Uncharacterized protein (AABR07021573.2) in Rattus norvegicus

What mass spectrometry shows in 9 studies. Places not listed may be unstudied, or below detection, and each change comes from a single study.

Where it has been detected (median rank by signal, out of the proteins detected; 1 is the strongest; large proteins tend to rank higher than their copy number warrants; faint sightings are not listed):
bone marrow mesenchymal stromal cells — #2 of 7300 (1 study)
INS-1E cells — #22 of 10000 (1 study)
blood — #15 of 1400 (1 study)
kidney — #640 of 6200 (2 studies, 570 to 720)
skeletal muscle — #770 of 3400 (1 study)
PC12 cells — #850 of 3900 (1 study)
lung — #2800 of 7600 (2 studies, 540 to 5100)
NR8383 cells — #3600 of 6000 (1 study)

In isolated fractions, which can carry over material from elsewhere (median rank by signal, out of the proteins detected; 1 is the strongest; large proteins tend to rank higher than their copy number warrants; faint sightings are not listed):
INS-1E cells, nucleus — #2 of 9300 (1 study)
INS-1E cells, cytoplasm — #21 of 6800 (1 study)
INS-1E cells, membranes — #120 of 9300 (1 study)
liver, microsomes — #110 of 5400 (1 study)

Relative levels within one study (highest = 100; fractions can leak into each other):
kidney 100, lung 76, skeletal muscle 49, testis 44
fractions of INS-1E cells: nucleus 100, cytoplasm 50, whole 16, membranes 4

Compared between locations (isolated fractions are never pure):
Rattus norvegicus INS-1E cells; cytoplasm vs total lysate: 2-fold higher (n=3)
Rattus norvegicus INS-1E cells; membrane fraction vs total lysate: 5.3-fold lower (n=3)
Rattus norvegicus INS-1E cells; nucleus vs total lysate: 5.7-fold higher (n=3)
Rattus norvegicus; testis vs kidney: 2.2-fold lower (n=4)